Macaca mulatta PPP2R1B Protein phosphatase 2 scaffold subunit Abeta

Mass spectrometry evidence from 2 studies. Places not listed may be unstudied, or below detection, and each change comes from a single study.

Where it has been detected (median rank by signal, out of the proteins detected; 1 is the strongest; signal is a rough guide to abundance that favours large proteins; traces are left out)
thymus [rank 3200 of 6800 (1 study)]

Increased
gestation day 110 vs day 85 [albumin-depleted amniotic fluid from pregnant rhesus macaques]: 1.7-fold (n=7)

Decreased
gestation day 135 vs day 110 [albumin-depleted amniotic fluid from pregnant rhesus macaques]: 2-fold (n=7)